Title: Serine/threonine-protein kinase WNK4 (A4D0F6), Rattus norvegicus

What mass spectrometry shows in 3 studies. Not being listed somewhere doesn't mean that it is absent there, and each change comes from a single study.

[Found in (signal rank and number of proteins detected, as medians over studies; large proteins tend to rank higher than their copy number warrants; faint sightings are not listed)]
astrocytes	rank 2300 of 3700 (1 study)
prostate	rank 2500 of 3900 (1 study)
neurointermediate lobe of pituitary	rank 4700 of 7800 (1 study)